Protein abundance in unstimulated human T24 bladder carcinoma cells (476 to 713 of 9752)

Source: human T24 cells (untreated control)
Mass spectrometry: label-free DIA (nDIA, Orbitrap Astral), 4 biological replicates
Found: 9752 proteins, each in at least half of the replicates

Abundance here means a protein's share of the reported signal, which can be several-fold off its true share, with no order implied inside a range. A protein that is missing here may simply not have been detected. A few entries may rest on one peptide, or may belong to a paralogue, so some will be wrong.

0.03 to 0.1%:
Acetyl-CoA acetyltransferase, mitochondrial (ACAT1)
Actin-related protein 3 (ACTR3)
Adenylosuccinate lyase (ADSL)
Activator of 90 kDa heat shock protein ATPase homolog 1 (AHSA1)
Adenine phosphoribosyltransferase (APRT)
ADP-ribosylation factor 6 (ARF6)
Rho GDP-dissociation inhibitor 1 (ARHGDIA)
ADP-ribosylation factor-like protein 8B (ARL8B)
Actin-related protein 2/3 complex subunit 2 (ARPC2)
ATPase family AAA domain-containing protein 3A (ATAD3A)
Sodium/potassium-transporting ATPase subunit alpha-3 (ATP1A3)
Sodium/potassium-transporting ATPase subunit beta-3 (ATP1B3)
ATP synthase F(1) complex subunit delta, mitochondrial (ATP5F1D)
Biliverdin reductase A (BLVRA)
eIF5-mimic protein 2 (BZW1)
Macrophage-capping protein (CAPG)
Calpain small subunit 1 (CAPNS1)
F-actin-capping protein subunit alpha-2 (CAPZA2)
T-complex protein 1 subunit epsilon (CCT5)
Cell division control protein 42 homolog (CDC42)
Charged multivesicular body protein 4b (CHMP4B)
Clathrin heavy chain 2 (CLTCL1)
Coatomer subunit beta' (COPB2)
Cytochrome c oxidase subunit 7A2, mitochondrial (COX7A2)
Cleavage and polyadenylation specificity factor subunit 6 (CPSF6)
Cysteine-rich protein 1 (CRIP1)
Src substrate cortactin (CTTN)
Cytochrome b5 type B (CYB5B)
Aspartate--tRNA ligase, cytoplasmic (DARS1)
Acyl-CoA-binding protein (DBI)
Dolichyl-diphosphooligosaccharide--protein glycosyltransferase 48 kDa subunit (DDOST)
D-dopachrome decarboxylase (DDT)
ATP-dependent RNA helicase DDX1 (DDX1)
Probable ATP-dependent RNA helicase DDX17 (DDX17)
Protein DEK (DEK)
Dihydropyrimidinase-related protein 3 (DPYSL3)
Thymidylate kinase (DTYMK)
Dynein light chain roadblock-type 1 (DYNLRB1)
Eukaryotic translation initiation factor 2 subunit 1 (EIF2S1)
Eukaryotic translation initiation factor 2 subunit 3 (EIF2S3)
Eukaryotic translation initiation factor 3 subunit A (EIF3A)
Eukaryotic translation initiation factor 3 subunit B (EIF3B)
Eukaryotic translation initiation factor 3 subunit I (EIF3I)
Eukaryotic translation initiation factor 3 subunit J (EIF3J)
Eukaryotic translation initiation factor 4B (EIF4B)
Eukaryotic translation initiation factor 4 gamma 1 (EIF4G1)
Eukaryotic translation initiation factor 5 (EIF5)
S-formylglutathione hydrolase (ESD)
Farnesyl pyrophosphate synthase (FDPS)
Peptidyl-prolyl cis-trans isomerase FKBP4 (FKBP4)
RNA-binding protein FUS (FUS)
Ras GTPase-activating protein-binding protein 2 (G3BP2)
Trifunctional purine biosynthetic protein adenosine-3 (GART)
Glyoxalase domain-containing protein 4 (GLOD4)
Glutaminase kidney isoform, mitochondrial (GLS)
Guanine nucleotide-binding protein G(i) subunit alpha-2 (GNAI2)
Histone H1.10 (H1-10)
Histone H1.2 (H1-2)
Histone H3-7 (H3-7)
Histidine--tRNA ligase, cytoplasmic (HARS1)
Hepatoma-derived growth factor (HDGF)
Heterogeneous nuclear ribonucleoprotein A0 (HNRNPA0)
Heterogeneous nuclear ribonucleoprotein H3 (HNRNPH3)
Very-long-chain 3-oxoacyl-CoA reductase (HSD17B12)
Hypoxia up-regulated protein 1 (HYOU1)
Isoleucine--tRNA ligase, cytoplasmic (IARS1)
Isocitrate dehydrogenase [NADP], mitochondrial (IDH2)
Isopentenyl-diphosphate Delta-isomerase 1 (IDI1)
Importin-5 (IPO5)
KH domain-containing, RNA-binding, signal transduction-associated protein 1 (KHDRBS1)
Kinesin-1 heavy chain (KIF5B)
Lysosome-associated membrane glycoprotein 1 (LAMP1)
Cytosol aminopeptidase (LAP3)
L-lactate dehydrogenase A-like 6B (LDHAL6B)
U6 snRNA-associated Sm-like protein LSm3 (LSM3)
Microtubule-associated protein RP/EB family member 1 (MAPRE1)
Malignant T-cell-amplified sequence 1 (MCTS1)
Small ribosomal subunit protein mS27 (MRPS27)
N-acetylneuraminate-9-phosphate synthase (NANS)
Nucleosome assembly protein 1-like 4 (NAP1L4)
Asparagine--tRNA ligase, cytoplasmic (NARS1)
Neutral cholesterol ester hydrolase 1 (NCEH1)
Nuclear migration protein nudC (NUDC)
Nuclear transport factor 2 (NUTF2)
Olfactory receptor 1M1 (OR1M1)
Polyadenylate-binding protein 4 (PABPC4)
Platelet-activating factor acetylhydrolase IB subunit alpha2 (PAFAH1B2)
Proliferating cell nuclear antigen (PCNA)
Progesterone receptor (PGR)
Procollagen-lysine,2-oxoglutarate 5-dioxygenase 2 (PLOD2)
Liprin-beta-2 (PPFIBP2)
Protein phosphatase methylesterase 1 (PPME1)
Pre-mRNA-processing factor 19 (PRPF19)
Proteasome subunit beta type-1 (PSMB1)
Proteasome subunit beta type-3 (PSMB3)
Proteasome subunit beta type-5 (PSMB5)
Proteasome subunit beta type-6 (PSMB6)
Proteasome subunit beta type-7 (PSMB7)
26S proteasome regulatory subunit 7 (PSMC2)
26S proteasome regulatory subunit 6A (PSMC3)
26S proteasome regulatory subunit 6B (PSMC4)
26S proteasome regulatory subunit 8 (PSMC5)
26S proteasome non-ATPase regulatory subunit 11 (PSMD11)
26S proteasome non-ATPase regulatory subunit 2 (PSMD2)
Proteasome activator complex subunit 3 (PSME3)
Proteasome inhibitor PI31 subunit (PSMF1)
Tyrosine-protein phosphatase non-receptor type 1 (PTPN1)
Ras-related protein Rab-11B (RAB11B)
Ran-specific GTPase-activating protein (RANBP1)
RNA-binding protein 3 (RBM3)
Protein RCC2 (RCC2)
Large ribosomal subunit protein uL16 (RPL10)
Large ribosomal subunit protein eL20 (RPL18A)
Large ribosomal subunit protein eL30 (RPL30)
Large ribosomal subunit protein eL32 (RPL32)
Large ribosomal subunit protein eL39 (RPL39/RPL39P5)
Small ribosomal subunit protein uS19 (RPS15)
Small ribosomal subunit protein eS27 (RPS27)
Ras suppressor protein 1 (RSU1)
Protein S100-A16 (S100A16)
SAP domain-containing ribonucleoprotein (SARNP)
Sterol carrier protein 2 (SCP2)
Splicing factor 3B subunit 2 (SF3B2)
Splicing factor 3B subunit 3 (SF3B3)
Adapter SH3BGRL (SH3BGRL)
ADP/ATP translocase 3 (SLC25A6)
SRA stem-loop-interacting RNA-binding protein, mitochondrial (SLIRP)
U2 small nuclear ribonucleoprotein A' (SNRPA1)
Small nuclear ribonucleoprotein E (SNRPE)
Small nuclear ribonucleoprotein-associated protein N (SNRPN)
Spectrin alpha chain, non-erythrocytic 1 (SPTAN1)
Serine/arginine-rich splicing factor 4 (SRSF4)
Single-stranded DNA-binding protein, mitochondrial (SSBP1)
Transgelin (TAGLN)
Threonine--tRNA ligase 1, cytoplasmic (TARS1)
Tubulin-specific chaperone A (TBCA)
Transferrin receptor protein 1 (TFRC)
Transportin-1 (TNPO1)
DNA topoisomerase 1 (TOP1)
Transcription intermediary factor 1-beta (TRIM28)
Ubiquitin-conjugating enzyme E2 D2 (UBE2D2)
Ubiquitin-conjugating enzyme E2 K (UBE2K)
UTP--glucose-1-phosphate uridylyltransferase (UGP2)
Cytochrome b-c1 complex subunit 1, mitochondrial (UQCRC1)
Ubiquitin carboxyl-terminal hydrolase 14 (USP14)
Ubiquitin carboxyl-terminal hydrolase 5 (USP5)
Vesicle-associated membrane protein-associated protein A (VAPA)
Vacuolar protein sorting-associated protein 26A (VPS26A)
Tyrosine--tRNA ligase, cytoplasmic (YARS1)
Y-box-binding protein 3 (YBX3)
14-3-3 protein eta (YWHAH)

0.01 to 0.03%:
Low molecular weight phosphotyrosine protein phosphatase (ACP1)
Alcohol dehydrogenase class-3 (ADH5)
Adenylosuccinate synthetase isozyme 2 (ADSS2)
A-kinase anchor protein 12 (AKAP12)
Acidic leucine-rich nuclear phosphoprotein 32 family member E (ANP32E)
Apoptosis inhibitor 5 (API5)
Coatomer subunit delta (ARCN1)
Rho GTPase-activating protein 1 (ARHGAP1)
Actin-related protein 2/3 complex subunit 5-like protein (ARPC5L)
Sodium/potassium-transporting ATPase subunit alpha-2 (ATP1A2)
Sarcoplasmic/endoplasmic reticulum calcium ATPase 2 (ATP2A2)
B-cell receptor-associated protein 31 (BCAP31)
Bleomycin hydrolase (BLMH)
Flavin reductase (NADPH) (BLVRB)
Caprin-1 (CAPRIN1)
Calcium-regulated heat-stable protein 1 (CARHSP1)
Carbonyl reductase [NADPH] 1 (CBR1)
Chromobox protein homolog 3 (CBX3)
Clathrin light chain A (CLTA)
Coatomer subunit beta (COPB1)
Casein kinase II subunit alpha (CSNK2A1)
Catenin alpha-1 (CTNNA1)
Cathepsin B (CTSB)
Drebrin (DBN1)
N(G),N(G)-dimethylarginine dimethylaminohydrolase 1 (DDAH1)
DNA damage-binding protein 1 (DDB1)
Nucleolar RNA helicase 2 (DDX21)
Spliceosome RNA helicase DDX39B (DDX39B)
2,4-dienoyl-CoA reductase [(3E)-enoyl-CoA-producing], mitochondrial (DECR1)
Dihydrolipoyllysine-residue succinyltransferase component of 2-oxoglutarate dehydrogenase complex, mitochondrial (DLST)
Enoyl-CoA hydratase, mitochondrial (ECHS1)
Eukaryotic translation elongation factor 1 epsilon-1 (EEF1E1)
EH domain-containing protein 4 (EHD4)
Eukaryotic translation initiation factor 3 subunit C (EIF3C)
Eukaryotic translation initiation factor 3 subunit G (EIF3G)
Eukaryotic translation initiation factor 3 subunit K (EIF3K)
Elongin-B (ELOB)
Emerin (EMD)
Eukaryotic peptide chain release factor subunit 1 (ETF1)
rRNA 2'-O-methyltransferase fibrillarin (FBL)
Glyoxylate reductase/hydroxypyruvate reductase (GRHPR)
Peroxisomal multifunctional enzyme type 2 (HSD17B4)
Isocitrate dehydrogenase [NADP] cytoplasmic (IDH1)
Lysosome-associated membrane glycoprotein 2 (LAMP2)
Leucine--tRNA ligase, cytoplasmic (LARS1)
Leucine-rich PPR motif-containing protein, mitochondrial (LRPPRC)
Methionine--tRNA ligase, cytoplasmic (MARS1)
Cytochrome c oxidase subunit NDUFA4 (NDUFA4)
Protein Niban 2 (NIBAN2)
Cleavage and polyadenylation specificity factor subunit 5 (NUDT21)
Nuclear pore complex protein Nup93 (NUP93)
Ubiquitin thioesterase OTUB1 (OTUB1)
28 kDa heat- and acid-stable phosphoprotein (PDAP1)
Prefoldin subunit 6 (PFDN6)
Phosphoglucomutase-like protein 5 (PGM5)
Membrane-associated progesterone receptor component 1 (PGRMC1)
Perilipin-3 (PLIN3)
Proteasome subunit alpha type-2 (PSMA2)
26S proteasome regulatory subunit 10B (PSMC6)
26S proteasome non-ATPase regulatory subunit 14 (PSMD14)
26S proteasome non-ATPase regulatory subunit 3 (PSMD3)
Proteasome activator complex subunit 2 (PSME2)
Phosphoserine phosphatase (PSPH)
Glutamine--tRNA ligase (QARS1)
Ras-related C3 botulinum toxin substrate 1 (RAC1)
Replication protein A 70 kDa DNA-binding subunit (RPA1)
Small ribosomal subunit protein eS17 (RPS17)
Ribosomal protein eS27-like (RPS27L)
Small ribosomal subunit protein eS28 (RPS28)
Ribosome-binding protein 1 (RRBP1)
RNA transcription, translation and transport factor protein (RTRAF)
Protein transport protein Sec61 subunit alpha isoform 1 (SEC61A1)
Septin-7 (SEPTIN7)
Protein SET (SET)
Splicing factor 3B subunit 1 (SF3B1)
14-3-3 protein sigma (SFN)
NHP2-like protein 1 (SNU13)
Serine/arginine repetitive matrix protein 2 (SRRM2)
Double-stranded RNA-binding protein Staufen homolog 1 (STAU1)
Serine-threonine kinase receptor-associated protein (STRAP)
FACT complex subunit SPT16 (SUPT16H)
E3 ubiquitin/ISG15 ligase TRIM25 (TRIM25)
Tubulin alpha-1C chain (TUBA1C)
Cytochrome b-c1 complex subunit 2, mitochondrial (UQCRC2)
Vimentin (VIM)
Vacuolar protein sorting-associated protein 35 (VPS35)
Tryptophan--tRNA ligase, cytoplasmic (WARS1)